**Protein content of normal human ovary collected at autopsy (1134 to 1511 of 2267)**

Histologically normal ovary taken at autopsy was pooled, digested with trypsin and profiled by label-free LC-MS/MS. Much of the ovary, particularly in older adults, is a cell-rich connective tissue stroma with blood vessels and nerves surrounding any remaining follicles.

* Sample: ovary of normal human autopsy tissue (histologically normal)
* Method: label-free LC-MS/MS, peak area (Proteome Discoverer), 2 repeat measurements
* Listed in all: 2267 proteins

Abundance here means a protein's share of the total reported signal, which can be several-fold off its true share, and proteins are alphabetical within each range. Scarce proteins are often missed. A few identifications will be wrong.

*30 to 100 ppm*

| Gene | Name |
| --- | --- |
| CENPV | Centromere protein V |
| CHID1 | Chitinase domain-containing protein 1 |
| CRKL | Crk-like protein |
| CTNNB1 | Catenin beta-1 |
| DDT | D-dopachrome decarboxylase |
| EIF2S3 | Eukaryotic translation initiation factor 2 subunit 3 |
| EIF3E | Eukaryotic translation initiation factor 3 subunit E |
| EIF4E | Eukaryotic translation initiation factor 4E |
| EPHX2 | Bifunctional epoxide hydrolase 2 |
| ESYT1 | Extended synaptotagmin-1 |
| FBLN5 | Fibulin-5 |
| HDAC1 | Histone deacetylase 1 |
| IARS2 | Isoleucine--tRNA ligase, mitochondrial |
| INCENP | Inner centromere protein |
| KRT25 | Keratin, type I cytoskeletal 25 |
| LPP | Lipoma-preferred partner |
| MACROD1 | ADP-ribose glycohydrolase MACROD1 |
| MAMDC2 | MAM domain-containing protein 2 |
| PEPD | Xaa-Pro dipeptidase |
| PFKP | ATP-dependent 6-phosphofructokinase, platelet type |
| PLCD1 | 1-phosphatidylinositol 4,5-bisphosphate phosphodiesterase delta-1 |
| TCP1 | T-complex protein 1 subunit alpha |
| TIMM8A | Mitochondrial import inner membrane translocase subunit Tim8 A |
| TSTD1 | Thiosulfate:glutathione sulfurtransferase |
| UBE2M | NEDD8-conjugating enzyme Ubc12 |
| WFS1 | Wolframin |

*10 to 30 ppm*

| Gene | Protein name |
| --- | --- |
| AARS1 | Alanine--tRNA ligase, cytoplasmic |
| ABLIM1 | Actin-binding LIM protein 1 |
| ACAT2 | Acetyl-CoA acetyltransferase, cytosolic |
| ACLY | ATP-citrate synthase |
| ACSS3 | Acyl-CoA synthetase short-chain family member 3, mitochondrial |
| ACTL6A | Actin-like protein 6A |
| ADAMTS5 | A disintegrin and metalloproteinase with thrombospondin motifs 5 |
| ADPRS | ADP-ribosylhydrolase ARH3 |
| AGO1 | Protein argonaute-1 |
| AGO2 | Protein argonaute-2 |
| AGO4 | Protein argonaute-4 |
| AHCYL1 | S-adenosylhomocysteine hydrolase-like protein 1 |
| AHCYL2 | Adenosylhomocysteinase 3 |
| AIMP1 | Aminoacyl tRNA synthase complex-interacting multifunctional protein 1 |
| AK2 | Adenylate kinase 2, mitochondrial |
| ALCAM | CD166 antigen |
| ALYREF | THO complex subunit 4 |
| ANGPTL2 | Angiopoietin-related protein 2 |
| AP2M1 | AP-2 complex subunit mu |
| APEH | Acylamino-acid-releasing enzyme |
| APOL1 | Apolipoprotein L1 |
| APPL1 | DCC-interacting protein 13-alpha |
| ARHGDIB | Rho GDP-dissociation inhibitor 2 |
| ARL8A | ADP-ribosylation factor-like protein 8A |
| ARL8B | ADP-ribosylation factor-like protein 8B |
| ARPC1A | Actin-related protein 2/3 complex subunit 1A |
| ATL3 | Atlastin-3 |
| ATP5F1E | ATP synthase F(1) complex subunit epsilon, mitochondrial |
| BAX | Apoptosis regulator BAX |
| BTF3 | Transcription factor BTF3 |
| BUB3 | Mitotic checkpoint protein BUB3 |
| C11orf68 | UPF0696 protein C11orf68 |
| CAB39 | Calcium-binding protein 39 |
| CAB39L | Calcium-binding protein 39-like |
| CACNA2D1 | Voltage-dependent calcium channel subunit alpha-2/delta-1 |
| CARHSP1 | Calcium-regulated heat-stable protein 1 |
| CAST | Calpastatin |
| CDC37 | Hsp90 co-chaperone Cdc37 |
| CDC42EP4 | Cdc42 effector protein 4 |
| CDH1 | Cadherin-1 |
| CDIPT | CDP-diacylglycerol--inositol 3-phosphatidyltransferase |
| CDKN1B | Cyclin-dependent kinase inhibitor 1B |
| CDKN2C | Cyclin-dependent kinase 4 inhibitor C |
| CFAP20 | Cilia- and flagella-associated protein 20 |
| CFD | Complement factor D |
| CHCHD3 | MICOS complex subunit MIC19 |
| CISD1 | CDGSH iron-sulfur domain-containing protein 1 |
| CLTA | Clathrin light chain A |
| CMAS | N-acylneuraminate cytidylyltransferase |
| CNBP | CCHC-type zinc finger nucleic acid binding protein |
| COL15A1 | Collagen alpha-1(XV) chain |
| COL4A2 | Collagen alpha-2(IV) chain |
| COPA | Coatomer subunit alpha |
| COPS2 | COP9 signalosome complex subunit 2 |
| COPS4 | COP9 signalosome complex subunit 4 |
| COPS7A | COP9 signalosome complex subunit 7a |
| CORO1B | Coronin-1B |
| CORO1C | Coronin-1C |
| CPB2 | Carboxypeptidase B2 |
| CPNE1 | Copine-1 |
| CPNE3 | Copine-3 |
| CPZ | Carboxypeptidase Z |
| CRK | Adapter molecule crk |
| CRYL1 | Lambda-crystallin homolog |
| CSE1L | Exportin-2 |
| CSNK2B | Casein kinase II subunit beta |
| CTBP1 | C-terminal-binding protein 1 |
| CTNNA2 | Catenin alpha-2 |
| CTNND1 | Catenin delta-1 |
| CTSZ | Cathepsin Z |
| CTTN | Src substrate cortactin |
| CYB5R1 | NADH-cytochrome b5 reductase 1 |
| CYFIP1 | Cytoplasmic FMR1-interacting protein 1 |
| CYFIP2 | Cytoplasmic FMR1-interacting protein 2 |
| DBNL | Drebrin-like protein |
| DCLK1 | Serine/threonine-protein kinase DCLK1 |
| DCTN1 | Dynactin subunit 1 |
| DDX3X | ATP-dependent RNA helicase DDX3X |
| DHRS2 | Dehydrogenase/reductase SDR family member 2, mitochondrial |
| DHX15 | ATP-dependent RNA helicase DHX15 |
| DIABLO | Diablo IAP-binding mitochondrial protein |
| DNAJC8 | DnaJ homolog subfamily C member 8 |
| DNM1L | Dynamin-1-like protein |
| DNPEP | Aspartyl aminopeptidase |
| DNPH1 | 5-hydroxymethyl-dUMP N-hydrolase |
| DTD1 | D-aminoacyl-tRNA deacylase 1 |
| DUT | Deoxyuridine 5'-triphosphate nucleotidohydrolase, mitochondrial |
| DYNC1LI2 | Cytoplasmic dynein 1 light intermediate chain 2 |
| DYNLRB1 | Dynein light chain roadblock-type 1 |
| DYNLT3 | Dynein light chain Tctex-type 3 |
| ECHDC3 | Enoyl-CoA hydratase domain-containing protein 3, mitochondrial |
| ECI1 | Enoyl-CoA delta isomerase 1, mitochondrial |
| EIF1AX | Eukaryotic translation initiation factor 1A, X-chromosomal |
| EIF1AY | Eukaryotic translation initiation factor 1A, Y-chromosomal |
| EIF3C | Eukaryotic translation initiation factor 3 subunit C |
| EIF3D | Eukaryotic translation initiation factor 3 subunit D |
| EIF3I | Eukaryotic translation initiation factor 3 subunit I |
| EIF3J | Eukaryotic translation initiation factor 3 subunit J |
| EIF5 | Eukaryotic translation initiation factor 5 |
| EMD | Emerin |
| ENOPH1 | Enolase-phosphatase E1 |
| ENTPD1 | Ectonucleoside triphosphate diphosphohydrolase 1 |
| EPPK1 | Epiplakin |
| EPRS1 | Bifunctional glutamate/proline--tRNA ligase |
| ERI3 | ERI1 exoribonuclease 3 |
| ESRP1 | Epithelial splicing regulatory protein 1 |
| ESRP2 | Epithelial splicing regulatory protein 2 |
| F12 | Coagulation factor XII |
| FARSA | Phenylalanine--tRNA ligase alpha subunit |
| FBLN2 | Fibulin-2 |
| FCGRT | IgG receptor FcRn large subunit p51 |
| FKBP5 | Peptidyl-prolyl cis-trans isomerase FKBP5 |
| FKBP7 | Peptidyl-prolyl cis-trans isomerase FKBP7 |
| FMC1 | Protein FMC1 homolog |
| FMNL3 | Formin-like protein 3 |
| G3BP1 | Ras GTPase-activating protein-binding protein 1 |
| GPX1 | Glutathione peroxidase 1 |
| GRN | Progranulin |
| GYS1 | Glycogen [starch] synthase, muscle |
| HAAO | 3-hydroxyanthranilate 3,4-dioxygenase |
| HARS1 | Histidine--tRNA ligase, cytoplasmic |
| HCFC1 | Host cell factor 1 |
| HDAC2 | Histone deacetylase 2 |
| HDHD2 | Haloacid dehalogenase-like hydrolase domain-containing protein 2 |
| HINT2 | Adenosine 5'-monophosphoramidase HINT2 |
| HLA-B | HLA class I histocompatibility antigen, B alpha chain |
| HMGB3 | High mobility group protein B3 |
| HNRNPUL1 | Heterogeneous nuclear ribonucleoprotein U-like protein 1 |
| HNRNPUL2 | Heterogeneous nuclear ribonucleoprotein U-like protein 2 |
| HPRT1 | Hypoxanthine-guanine phosphoribosyltransferase |
| HSD17B11 | Estradiol 17-beta-dehydrogenase 11 |
| HSPA12B | Heat shock 70 kDa protein 12B |
| HSPA4 | Heat shock 70 kDa protein 4 |
| HUWE1 | E3 ubiquitin-protein ligase HUWE1 |
| IFI16 | Gamma-interferon-inducible protein 16 |
| IGFBP5 | Insulin-like growth factor-binding protein 5 |
| IGHD | Immunoglobulin heavy constant delta |
| IGKV1-27 | Immunoglobulin kappa variable 1-27 |
| IMPA1 | Inositol monophosphatase 1 |
| IMPDH2 | Inosine-5'-monophosphate dehydrogenase 2 |
| IQGAP2 | Ras GTPase-activating-like protein IQGAP2 |
| ISLR | Immunoglobulin superfamily containing leucine-rich repeat protein |
| ISOC2 | Isochorismatase domain-containing protein 2 |
| ISYNA1 | Inositol-3-phosphate synthase 1 |
| ITGAV | Integrin alpha-V |
| IVD | Isovaleryl-CoA dehydrogenase, mitochondrial |
| JUP | Junction plakoglobin |
| KARS1 | Lysine--tRNA ligase |
| KDSR | 3-ketodihydrosphingosine reductase |
| KTN1 | Kinectin |
| LARS1 | Leucine--tRNA ligase, cytoplasmic |
| LHPP | Phospholysine phosphohistidine inorganic pyrophosphate phosphatase |
| LIMS2 | LIM and senescent cell antigen-like-containing domain protein 2 |
| LRPPRC | Leucine-rich PPR motif-containing protein, mitochondrial |
| LSM7 | U6 snRNA-associated Sm-like protein LSm7 |
| LSM8 | U6 snRNA-associated Sm-like protein LSm8 |
| LSS | Lanosterol synthase |
| LTBP4 | Latent-transforming growth factor beta-binding protein 4 |
| MAGOH | Protein mago nashi homolog |
| MAP4 | Microtubule-associated protein 4 |
| MAPRE1 | Microtubule-associated protein RP/EB family member 1 |
| MBOAT7 | Membrane-bound acylglycerophosphatidylinositol O-acyltransferase MBOAT7 |
| MEAK7 | MTOR-associated protein MEAK7 |
| MNDA | Myeloid cell nuclear differentiation antigen |
| MPI | Mannose-6-phosphate isomerase |
| MRC2 | C-type mannose receptor 2 |
| MRGPRF | Mas-related G-protein coupled receptor member F |
| MSI2 | RNA-binding protein Musashi homolog 2 |
| MT1H | Metallothionein-1H |
| MTARC1 | Mitochondrial amidoxime-reducing component 1 |
| MTARC2 | Mitochondrial amidoxime reducing component 2 |
| MTDH | Protein LYRIC |
| MYDGF | Myeloid-derived growth factor |
| MYG1 | MYG1 exonuclease |
| MYO1D | Unconventional myosin-Id |
| MYPN | Myopalladin |
| NAE1 | NEDD8-activating enzyme E1 regulatory subunit |
| NARS1 | Asparagine--tRNA ligase, cytoplasmic |
| NDUFAB1 | Acyl carrier protein, mitochondrial |
| NDUFS2 | NADH dehydrogenase [ubiquinone] iron-sulfur protein 2, mitochondrial |
| NDUFS4 | NADH dehydrogenase [ubiquinone] iron-sulfur protein 4, mitochondrial |
| NEK9 | Serine/threonine-protein kinase Nek9 |
| NIBAN2 | Protein Niban 2 |
| NID2 | Nidogen-2 |
| NIF3L1 | NIF3-like protein 1 |
| NOP56 | Nucleolar protein 56 |
| NOP58 | Nucleolar protein 58 |
| NPC2 | NPC intracellular cholesterol transporter 2 |
| NPNT | Nephronectin |
| NPTN | Neuroplastin |
| NR2F2 | COUP transcription factor 2 |
| NRBP1 | Nuclear receptor-binding protein |
| NSFL1C | NSFL1 cofactor p47 |
| NT5C | 5'(3')-deoxyribonucleotidase, cytosolic type |
| NUDC | Nuclear migration protein nudC |
| NUDT21 | Cleavage and polyadenylation specificity factor subunit 5 |
| NUDT5 | ADP-sugar pyrophosphatase |
| OLA1 | Obg-like ATPase 1 |
| OXSR1 | Serine/threonine-protein kinase OSR1 |
| PALLD | Palladin |
| PAPSS1 | Bifunctional 3'-phosphoadenosine 5'-phosphosulfate synthase 1 |
| PAPSS2 | Bifunctional 3'-phosphoadenosine 5'-phosphosulfate synthase 2 |
| PBXIP1 | Pre-B-cell leukemia transcription factor-interacting protein 1 |
| PCNA | Proliferating cell nuclear antigen |
| PCOLCE | Procollagen C-endopeptidase enhancer 1 |
| PDAP1 | 28 kDa heat- and acid-stable phosphoprotein |
| PDLIM5 | PDZ and LIM domain protein 5 |
| PDS5A | Sister chromatid cohesion protein PDS5 homolog A |
| PFDN1 | Prefoldin subunit 1 |
| PHYHD1 | Phytanoyl-CoA dioxygenase domain-containing protein 1 |
| PIGR | Polymeric immunoglobulin receptor |
| PITPNA | Phosphatidylinositol transfer protein alpha isoform |
| PITPNB | Phosphatidylinositol transfer protein beta isoform |
| PLS1 | Plastin-1 |
| PLTP | Phospholipid transfer protein |
| PNPO | Pyridoxine-5'-phosphate oxidase |
| POGLUT3 | Protein O-glucosyltransferase 3 |
| PON3 | Serum paraoxonase/lactonase 3 |
| PPM1G | Protein phosphatase 1G |
| PPP2R2A | Serine/threonine-protein phosphatase 2A 55 kDa regulatory subunit B alpha isoform |
| PPP4C | Serine/threonine-protein phosphatase 4 catalytic subunit |
| PPP5C | Serine/threonine-protein phosphatase 5 |
| PRAF2 | PRA1 family protein 2 |
| PREP | Prolyl endopeptidase |
| PRKCA | Protein kinase C alpha type |
| PROS1 | Vitamin K-dependent protein S |
| PRPF19 | Pre-mRNA-processing factor 19 |
| PRPF8 | Pre-mRNA-processing-splicing factor 8 |
| PRPSAP2 | Phosphoribosyl pyrophosphate synthase-associated protein 2 |
| PSIP1 | PC4 and SFRS1-interacting protein |
| PSMB5 | Proteasome subunit beta type-5 |
| PSMB6 | Proteasome subunit beta type-6 |
| PSMB7 | Proteasome subunit beta type-7 |
| PSMB8 | Proteasome subunit beta type-8 |
| PSMC4 | 26S proteasome regulatory subunit 6B |
| PSMC5 | 26S proteasome regulatory subunit 8 |
| PSMC6 | 26S proteasome regulatory subunit 10B |
| PSMD11 | 26S proteasome non-ATPase regulatory subunit 11 |
| PSMD12 | 26S proteasome non-ATPase regulatory subunit 12 |
| PSMD13 | 26S proteasome non-ATPase regulatory subunit 13 |
| PSMD14 | 26S proteasome non-ATPase regulatory subunit 14 |
| PSMD4 | 26S proteasome non-ATPase regulatory subunit 4 |
| PSMD6 | 26S proteasome non-ATPase regulatory subunit 6 |
| PSMD7 | 26S proteasome non-ATPase regulatory subunit 7 |
| PSMD8 | 26S proteasome non-ATPase regulatory subunit 8 |
| PSMD9 | 26S proteasome non-ATPase regulatory subunit 9 |
| PSPC1 | Paraspeckle component 1 |
| PTBP2 | Polypyrimidine tract-binding protein 2 |
| PTGIS | Prostacyclin synthase |
| PTGR1 | Prostaglandin reductase 1 |
| PYCARD | Apoptosis-associated speck-like protein containing a CARD |
| RAB21 | Ras-related protein Rab-21 |
| RAB22A | Ras-related protein Rab-22A |
| RAB31 | Ras-related protein Rab-31 |
| RAP2A | Ras-related protein Rap-2a |
| RAP2B | Ras-related protein Rap-2b |
| RARS1 | Arginine--tRNA ligase, cytoplasmic |
| RBM8A | RNA-binding protein 8A |
| RBPMS | RNA-binding protein with multiple splicing |
| RBX1 | E3 ubiquitin-protein ligase RBX1 |
| RCN1 | Reticulocalbin-1 |
| RIDA | 2-iminobutanoate/2-iminopropanoate deaminase |
| ROCK2 | Rho-associated protein kinase 2 |
| RPA1 | Replication protein A 70 kDa DNA-binding subunit |
| RPA2 | Replication protein A 32 kDa subunit |
| RPL34 | Large ribosomal subunit protein eL34 |
| RPL3L | Ribosomal protein uL3-like |
| RPS10 | Small ribosomal subunit protein eS10 |
| RPS17 | Small ribosomal subunit protein eS17 |
| RPS29 | Small ribosomal subunit protein uS14 |
| RRBP1 | Ribosome-binding protein 1 |
| RUVBL1 | RuvB-like 1 |
| SAA2 | Serum amyloid A-2 protein |
| SAFB | Scaffold attachment factor B1 |
| SARS1 | Serine--tRNA ligase, cytoplasmic |
| SCPEP1 | Retinoid-inducible serine carboxypeptidase |
| SEC13 | Protein SEC13 homolog |
| SEC61A1 | Protein transport protein Sec61 subunit alpha isoform 1 |
| SEC61A2 | Protein transport protein Sec61 subunit alpha isoform 2 |
| SERPINA10 | Protein Z-dependent protease inhibitor |
| SERPINB1 | Leukocyte elastase inhibitor |
| SERPINB9 | Serpin B9 |
| SERPINI2 | Serpin I2 |
| SF3A1 | Splicing factor 3A subunit 1 |
| SF3B3 | Splicing factor 3B subunit 3 |
| SGTA | Small glutamine-rich tetratricopeptide repeat-containing protein alpha |
| SHBG | Sex hormone-binding globulin |
| SHROOM3 | Protein Shroom3 |
| SMAD3 | Mothers against decapentaplegic homolog 3 |
| SMAD5 | Mothers against decapentaplegic homolog 5 |
| SMARCA2 | SWI/SNF-related matrix-associated actin-dependent regulator of chromatin subfamily A member 2 |
| SMARCA4 | SWI/SNF-related matrix-associated actin-dependent regulator of chromatin subfamily A member 4 |
| SNRNP200 | U5 small nuclear ribonucleoprotein 200 kDa helicase |
| SNRNP70 | U1 small nuclear ribonucleoprotein 70 kDa |
| SNRPA1 | U2 small nuclear ribonucleoprotein A' |
| SNRPC | U1 small nuclear ribonucleoprotein C |
| SNX18 | Sorting nexin-18 |
| SNX6 | Sorting nexin-6 |
| SPCS3 | Signal peptidase complex subunit 3 |
| SPON1 | Spondin-1 |
| SRM | Spermidine synthase |
| SRP14 | Signal recognition particle 14 kDa protein |
| SRPX | Sushi repeat-containing protein SRPX |
| SRSF4 | Serine/arginine-rich splicing factor 4 |
| SSRP1 | FACT complex subunit SSRP1 |
| STAT1 | Signal transducer and activator of transcription 1-alpha/beta |
| STAT6 | Signal transducer and activator of transcription 6 |
| STT3B | Dolichyl-diphosphooligosaccharide--protein glycosyltransferase subunit STT3B |
| STUB1 | E3 ubiquitin-protein ligase CHIP |
| SUCLG2 | Succinate--CoA ligase [GDP-forming] subunit beta, mitochondrial |
| SUGT1 | Protein SGT1 homolog |
| SUMF2 | Inactive C-alpha-formylglycine-generating enzyme 2 |
| SUN1 | SUN domain-containing protein 1 |
| SUPT16H | FACT complex subunit SPT16 |
| TATDN1 | Deoxyribonuclease TATDN1 |
| TCEA1 | Transcription elongation factor A protein 1 |
| TGFB1I1 | Transforming growth factor beta-1-induced transcript 1 protein |
| THYN1 | Thymocyte nuclear protein 1 |
| TIMM13 | Mitochondrial import inner membrane translocase subunit Tim13 |
| TIMM9 | Mitochondrial import inner membrane translocase subunit Tim9 |
| TK2 | Thymidine kinase 2, mitochondrial |
| TMED10 | Transmembrane emp24 domain-containing protein 10 |
| TMED2 | Transmembrane emp24 domain-containing protein 2 |
| TMED9 | Transmembrane emp24 domain-containing protein 9 |
| TMLHE | Trimethyllysine dioxygenase, mitochondrial |
| TMX4 | Thioredoxin-related transmembrane protein 4 |
| TNS3 | Tensin-3 |
| TOM1 | Target of Myb1 membrane trafficking protein |
| TOP1 | DNA topoisomerase 1 |
| TOR1AIP1 | Torsin-1A-interacting protein 1 |
| TPP2 | Tripeptidyl-peptidase 2 |
| TPR | Nucleoprotein TPR |
| TPT1 | Translationally-controlled tumor protein |
| TRA2B | Transformer-2 protein homolog beta |
| TSPAN9 | Tetraspanin-9 |
| TWF2 | Twinfilin-2 |
| TXNRD1 | Thioredoxin reductase 1, cytoplasmic |
| UBE2K | Ubiquitin-conjugating enzyme E2 K |
| UBE2L5 | Ubiquitin-conjugating enzyme E2 L5 |
| UBQLN2 | Ubiquilin-2 |
| UFC1 | Ubiquitin-fold modifier-conjugating enzyme 1 |
| UFL1 | E3 UFM1-protein ligase 1 |
| UGGT1 | UDP-glucose:glycoprotein glucosyltransferase 1 |
| UQCRB | Cytochrome b-c1 complex subunit 7 |
| USO1 | General vesicular transport factor p115 |
| USP14 | Ubiquitin carboxyl-terminal hydrolase 14 |
| VAMP1 | Vesicle-associated membrane protein 1 |
| VASP | Vasodilator-stimulated phosphoprotein |
| VWF | von Willebrand factor |
| WASL | Actin nucleation-promoting factor WASL |
| WDR77 | Methylosome protein WDR77 |
| WNT2B | Protein Wnt-2b |